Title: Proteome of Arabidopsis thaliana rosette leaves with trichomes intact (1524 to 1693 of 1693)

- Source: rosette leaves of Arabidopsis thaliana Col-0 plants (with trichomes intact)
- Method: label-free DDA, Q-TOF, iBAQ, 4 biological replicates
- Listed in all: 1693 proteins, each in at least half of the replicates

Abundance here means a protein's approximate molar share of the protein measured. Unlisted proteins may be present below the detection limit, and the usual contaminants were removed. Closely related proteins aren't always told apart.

- FOLD4 – Bifunctional protein FolD 4, chloroplastic: 22 ppm, found in 2 of 4
- At1g64330 – At1g64330: 22 ppm
- NAA15 – N-terminal acetyltransferase A complex auxiliary subunit NAA15: 21 ppm
- KIN14A – Kinesin-like protein KIN-14A: 21 ppm
- SYT5 – Synaptotagmin-5: 21 ppm
- VLN4 – Villin-4: 21 ppm
- IDH6 – Isocitrate dehydrogenase [NAD] catalytic subunit 6, mitochondrial: 21 ppm, found in 2 of 4
- VTE1 – Tocopherol cyclase, chloroplastic: 21 ppm, found in 3 of 4
- EGY1 – Probable zinc metalloprotease EGY1, chloroplastic: 21 ppm, found in 3 of 4
- F24G16.140 – Uncharacterized protein F24G16.140: 21 ppm
- At3g26720 – Alpha-mannosidase At3g26720: 20 ppm
- BFRUCT4 – Acid beta-fructofuranosidase 4, vacuolar: 20 ppm
- CRR6 – Protein CHLORORESPIRATORY REDUCTION 6, chloroplastic: 20 ppm, found in 2 of 4
- DAAT – D-amino-acid transaminase, chloroplastic: 20 ppm, found in 2 of 4
- GSL-OH – Probable 2-oxoacid dependent dioxygenase: 20 ppm, found in 2 of 4
- FLA16 – Fasciclin-like arabinogalactan protein 16: 20 ppm, found in 2 of 4
- SBT1.6 – Subtilisin-like protease SBT1.6: 20 ppm
- TMN7 – Transmembrane 9 superfamily member 7: 20 ppm, found in 3 of 4
- MIRO1 – Mitochondrial Rho GTPase 1: 20 ppm
- ALDH7B4 – Aldehyde dehydrogenase family 7 member B4: 20 ppm
- MSI4 – WD-40 repeat-containing protein MSI4: 20 ppm
- ACA8 – Calcium-transporting ATPase 8, plasma membrane-type: 20 ppm, found in 3 of 4
- DHAR2 – Glutathione S-transferase DHAR2: 20 ppm
- EGY2 – Probable zinc metalloprotease EGY2, chloroplastic: 20 ppm
- F15G16.210 – Eukaryotic aspartyl protease family protein: 20 ppm, found in 2 of 4
- EMB2761 – Threonine--tRNA ligase, chloroplastic/mitochondrial 2: 20 ppm, found in 3 of 4
- OOP – Organellar oligopeptidase A, chloroplastic/mitochondrial: 19 ppm
- At4g30310 – FGGY carbohydrate kinase domain-containing protein: 19 ppm
- NRS/ER – Bifunctional dTDP-4-dehydrorhamnose 3,5-epimerase/dTDP-4-dehydrorhamnose reductase: 19 ppm, found in 2 of 4
- VSR4/VSR3 – Vacuolar-sorting receptor 4: 19 ppm, found in 3 of 4
- DRP2B – Dynamin-2B: 19 ppm
- SCPL35 – Serine carboxypeptidase-like 35: 19 ppm, found in 2 of 4
- LETM2 – Mitochondrial proton/calcium exchanger protein: 19 ppm
- PTAC5 – Protein disulfide isomerase pTAC5, chloroplastic: 19 ppm
- RP1 – Pyruvate, phosphate dikinase regulatory protein 1, chloroplastic: 19 ppm, found in 3 of 4
- PRS5 – Ribose-phosphate pyrophosphokinase 5, chloroplastic: 19 ppm
- APS4 – ATP sulfurylase 4, chloroplastic: 19 ppm
- 2-OXOGLUTARATE – 2-oxoglutarate (2OG) and Fe(II)-dependent oxygenase superfamily protein: 19 ppm, found in 3 of 4
- At4g24780 – Probable pectate lyase 18: 18 ppm
- OPR3 – 12-oxophytodienoate reductase 3: 18 ppm, found in 2 of 4
- PP2AA1 – Serine/threonine-protein phosphatase 2A 65 kDa regulatory subunit A alpha isoform: 18 ppm
- PDIL1-6 – Protein disulfide isomerase-like 1-6: 18 ppm
- HEXO3 – Beta-hexosaminidase 3: 18 ppm, found in 2 of 4
- VLN3 – Villin-3: 18 ppm, found in 3 of 4
- MOJ9.20 – Eukaryotic aspartyl protease family protein: 18 ppm, found in 3 of 4
- T5P19_110 – GroES-like zinc-binding alcohol dehydrogenase family protein: 18 ppm
- At1g73110 – Ribulose bisphosphate carboxylase/oxygenase activase, chloroplastic: 18 ppm
- MEE13.8 – P-loop containing nucleoside triphosphate hydrolases superfamily protein: 18 ppm
- At5g11560 – ER membrane protein complex subunit 1: 18 ppm
- At5g49555 – Pyridine nucleotide-disulfide oxidoreductase domain-containing protein 2: 18 ppm
- CHI – Endochitinase CHI: 18 ppm, found in 2 of 4
- BFRUCT3 – Acid beta-fructofuranosidase 3, vacuolar: 18 ppm
- RHM1 – Trifunctional UDP-glucose 4,6-dehydratase/UDP-4-keto-6-deoxy-D-glucose 3,5-epimerase/UDP-4-keto-L-rhamnose-reductase RHM1: 18 ppm
- P5CSA – Delta-1-pyrroline-5-carboxylate synthase A: 18 ppm, found in 3 of 4
- FER3 – Ferritin-3, chloroplastic: 17 ppm, found in 2 of 4
- MFP2 – Peroxisomal fatty acid beta-oxidation multifunctional protein MFP2: 17 ppm
- At2g26730 – Probable inactive receptor kinase At2g26730: 17 ppm
- TMN3/TMN2 – Transmembrane 9 superfamily member 3: 17 ppm, found in 2 of 4
- ABCF4 – ABC transporter F family member 4: 17 ppm
- At2g21390 – Coatomer subunit alpha-2: 17 ppm
- HSP70-17 – Heat shock 70 kDa protein 17: 17 ppm
- At3g02760 – Histidine--tRNA ligase, cytoplasmic: 17 ppm
- PPI1 – Proton pump-interactor 1: 17 ppm, found in 3 of 4
- COQ9 – Ubiquinone biosynthesis protein: 17 ppm, found in 3 of 4
- RPT1A – 26S proteasome regulatory subunit 7 homolog A: 17 ppm, found in 2 of 4
- At4g13780 – Methionine--tRNA ligase, cytoplasmic: 16 ppm
- RAF1.2 – Rubisco accumulation factor 1.2, chloroplastic: 16 ppm, found in 2 of 4
- DRP1E – Phragmoplastin DRP1E: 16 ppm, found in 2 of 4
- 4CLL7 – 4-coumarate--CoA ligase-like 7: 16 ppm, found in 2 of 4
- AGLU1 – Maltase: 15 ppm
- PDIL1-3 – Protein disulfide isomerase-like 1-3: 15 ppm, found in 2 of 4
- CYOP – Probable cytosolic oligopeptidase A: 15 ppm, found in 3 of 4
- TIC56 – Protein TIC 56, chloroplastic: 15 ppm
- SLY1 – SEC1 family transport protein SLY1: 15 ppm
- TIF3C1 – Eukaryotic translation initiation factor 3 subunit C: 15 ppm
- At3g24190 – AT3g24190/MUJ8_17: 14 ppm, found in 3 of 4
- DLD – D-lactate dehydrogenase [cytochrome], mitochondrial: 14 ppm, found in 2 of 4
- SAM1 – S-adenosylmethionine synthase 1: 14 ppm, found in 2 of 4
- At1g52360 – Coatomer subunit beta'-2: 14 ppm, found in 3 of 4
- PGDH2 – D-3-phosphoglycerate dehydrogenase 2, chloroplastic: 14 ppm
- RH37/RH30/RH11/… – DEAD-box ATP-dependent RNA helicase 37: 14 ppm, found in 3 of 4
- LACS6 – Long chain acyl-CoA synthetase 6, peroxisomal: 14 ppm
- OST1A – Dolichyl-diphosphooligosaccharide--protein glycosyltransferase subunit 1A: 14 ppm
- THRRS – Threonine--tRNA ligase, mitochondrial 1: 14 ppm
- At5g66420 – AT5G66420 protein: 14 ppm, found in 3 of 4
- At4g31480/At4g31490 – Coatomer subunit beta-1: 14 ppm, found in 2 of 4
- GATA – Glutamyl-tRNA(Gln) amidotransferase subunit A, chloroplastic/mitochondrial: 14 ppm
- At2g05830 – Methylthioribose-1-phosphate isomerase: 14 ppm, found in 2 of 4
- At1g75280 – Isoflavone reductase homolog P3: 13 ppm, found in 2 of 4
- BG3 – Probable glucan endo-1,3-beta-glucosidase BG3: 13 ppm, found in 3 of 4
- At4g03200 – Catalytics: 13 ppm
- GAMMA-ADR – AP-1 complex subunit gamma-1: 13 ppm
- TSN1 – Ribonuclease TUDOR 1: 13 ppm
- CPN60B3 – Chaperonin 60 subunit beta 3, chloroplastic: 13 ppm
- At1g62020 – Coatomer subunit alpha-1: 13 ppm
- PU1 – Pullulanase 1, chloroplastic: 13 ppm
- ATNPC1-2 – Patched family protein: 13 ppm
- At1g60420 – Probable nucleoredoxin 1: 13 ppm, found in 3 of 4
- DSK2B – Ubiquitin domain-containing protein DSK2b: 13 ppm, found in 3 of 4
- ALPHAC-AD/ALPHA-ADR – AP-2 complex subunit alpha-2: 13 ppm
- CCT3 – T-complex protein 1 subunit gamma: 13 ppm, found in 3 of 4
- CHC2 – Clathrin heavy chain 2: 13 ppm
- At1g67680 – Signal recognition particle subunit SRP72: 12 ppm, found in 3 of 4
- RHD3 – Protein ROOT HAIR DEFECTIVE 3: 12 ppm, found in 3 of 4
- At4g10320 – Isoleucine--tRNA ligase, cytoplasmic: 12 ppm, found in 3 of 4
- ACX1 – Peroxisomal acyl-coenzyme A oxidase 1: 12 ppm
- EIF4B2 – Eukaryotic translation initiation factor 4B2: 12 ppm
- At1g50380 – Prolyl endopeptidase: 12 ppm
- ABCI7 – Protein ABCI7, chloroplastic: 12 ppm, found in 2 of 4
- T22K7_10 – Nicalin: 11 ppm, found in 2 of 4
- ABCI8 – Iron-sulfur cluster assembly SufBD family protein ABCI8, chloroplastic: 11 ppm
- ABC1K1 – Protein ACTIVITY OF BC1 COMPLEX KINASE 1, chloroplastic: 11 ppm
- CYP89A2 – Cytochrome P450 89A2: 11 ppm
- FZL – Probable transmembrane GTPase FZO-like, chloroplastic: 11 ppm
- XPO1/XPO1B – Protein EXPORTIN 1A: 11 ppm
- CYP75B1 – Flavonoid 3'-monooxygenase: 11 ppm, found in 2 of 4
- HSP90-6 – Heat shock protein 90-6, mitochondrial: 11 ppm
- PDS5A – Sister chromatid cohesion protein PDS5 homolog A: 11 ppm
- EMB2768 – Tyrosine--tRNA ligase, chloroplastic/mitochondrial: 11 ppm, found in 3 of 4
- VCS – Enhancer of mRNA-decapping protein 4: 11 ppm
- DJA6 – Chaperone protein dnaJ A6, chloroplastic: 11 ppm, found in 2 of 4
- MAP65-1 – 65-kDa microtubule-associated protein 1: 10 ppm, found in 2 of 4
- OST1B – Dolichyl-diphosphooligosaccharide--protein glycosyltransferase subunit 1B: 10 ppm, found in 2 of 4
- ABCC14 – ABC transporter C family member 14: 10 ppm, found in 3 of 4
- SAP130B/SAP130A – Spliceosome-associated protein 130 B: 10 ppm, found in 3 of 4
- SEC15B – Exocyst complex component SEC15B: 10 ppm, found in 3 of 4
- GATB – Glutamyl-tRNA(Gln) amidotransferase subunit B, chloroplastic/mitochondrial: 10 ppm
- SEC8 – Exocyst complex component SEC8: 10 ppm
- ACX3/At3g06690 – Acyl-coenzyme A oxidase 3, peroxisomal: 10 ppm, found in 2 of 4
- PRP19B/PRP19A – Pre-mRNA-processing factor 19 homolog 2: 9.9 ppm, found in 2 of 4
- SBT3.13 – Subtilisin-like protease SBT3.13: 9.7 ppm
- At3g59020 – Importin beta-like SAD2 homolog: 9.7 ppm, found in 3 of 4
- GFL/CLO – 109 kDa U5 small nuclear ribonucleoprotein component GFL: 9.7 ppm
- VPS35A – Vacuolar protein sorting-associated protein 35A: 9.4 ppm
- At5g22620 – Probable 2-carboxy-D-arabinitol-1-phosphatase: 9.1 ppm, found in 3 of 4
- At2g37690 – phosphoribosylaminoimidazole carboxylase: 8.9 ppm
- BIP1 – Heat shock 70 kDa protein BIP1: 8.7 ppm, found in 2 of 4
- NIFS1 – Cysteine desulfurase, mitochondrial: 8.7 ppm, found in 2 of 4
- EDS1 – Protein EDS1: 8.5 ppm, found in 3 of 4
- PRP39: 8.5 ppm, found in 2 of 4
- MPK6 – Mitogen-activated protein kinase 6: 8.2 ppm, found in 2 of 4
- NCER2 – Neutral ceramidase 2: 8.1 ppm
- AHA3 – ATPase 3, plasma membrane-type: 8.1 ppm, found in 2 of 4
- WAK1 – Wall-associated receptor kinase 1: 7.3 ppm, found in 2 of 4
- MIK2 – MDIS1-interacting receptor like kinase 2: 7.3 ppm
- VAC14 – Protein VAC14 homolog: 7.2 ppm
- LRX3 – Leucine-rich repeat extensin-like protein 3: 7.1 ppm, found in 2 of 4
- ANN4 – Annexin D4: 7 ppm, found in 2 of 4
- At1g70570 – Anthranilate phosphoribosyltransferase: 6.9 ppm, found in 2 of 4
- 5MAT – Malonyl-CoA:anthocyanidin 5-O-glucoside-6''-O-malonyltransferase: 6.6 ppm, found in 2 of 4
- At4g32285/At2g25430 – Probable clathrin assembly protein At4g32285: 6.5 ppm, found in 2 of 4
- T12C14_60 – Carbohydrate-binding-like fold: 6.4 ppm, found in 3 of 4
- VIP1/VIP2 – Inositol hexakisphosphate and diphosphoinositol-pentakisphosphate kinase VIP1: 6 ppm, found in 3 of 4
- OXP1 – 5-oxoprolinase 1: 5.9 ppm, found in 3 of 4
- TPS5 – Alpha,alpha-trehalose-phosphate synthase [UDP-forming] 5: 5.8 ppm, found in 3 of 4
- BGAL9 – Beta-galactosidase 9: 5.7 ppm, found in 2 of 4
- BGAL10 – Beta-galactosidase 10: 5.5 ppm, found in 2 of 4
- SNX2A – Sorting nexin 2A: 5.3 ppm, found in 2 of 4
- ALDH3I1 – Aldehyde dehydrogenase family 3 member I1, chloroplastic: 5 ppm, found in 2 of 4
- SPS4 – Sucrose-phosphate synthase 4: 4.6 ppm, found in 2 of 4
- EIF5B1 – Eukaryotic translation initiation factor 5B: 4.4 ppm, found in 2 of 4
- VPS41 – Vacuolar protein sorting-associated protein 41 homolog: 3.8 ppm, found in 2 of 4
- TIC214 – Protein TIC 214: 3.5 ppm
- SPP – Stromal processing peptidase, chloroplastic: 3 ppm, found in 2 of 4
- UPL2/UPL1 – E3 ubiquitin-protein ligase UPL2: 3 ppm, found in 3 of 4
- ACA11 – Putative calcium-transporting ATPase 11, plasma membrane-type: 2.9 ppm, found in 2 of 4
- ABCC1 – ABC transporter C family member 1: 2.8 ppm, found in 2 of 4
- TWD40-2 – Transducin/WD40 repeat-like superfamily protein: 2.6 ppm, found in 2 of 4
- ACC1/ACC2 – Acetyl-CoA carboxylase 1: 1.9 ppm
- CSI1 – Protein CELLULOSE SYNTHASE INTERACTIVE 1: 1 ppm, found in 2 of 4